# Xenopus laevis mmcm3 Maternal DNA replication licensing factor mcm3

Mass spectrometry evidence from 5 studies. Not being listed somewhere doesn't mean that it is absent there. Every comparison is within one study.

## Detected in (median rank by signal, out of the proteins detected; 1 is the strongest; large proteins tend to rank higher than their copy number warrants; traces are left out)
oocytes | no. 810 of 5100 (1 study)

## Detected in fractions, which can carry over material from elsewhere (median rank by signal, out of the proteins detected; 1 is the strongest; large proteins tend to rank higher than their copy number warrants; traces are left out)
egg extract, chromatin | no. 11 of 460 (1 study)
egg extract, sucrose gradient fraction | no. 380 of 2000 (1 study)

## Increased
UV-C irradiated DNA vs untreated DNA, in sperm chromatin re-isolated from Xenopus laevis egg extract: 3-fold (n=4)

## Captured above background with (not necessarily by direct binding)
DNA beads vs control, in DNA-bead pull-downs from Xenopus laevis egg extract: 260-fold (n=4)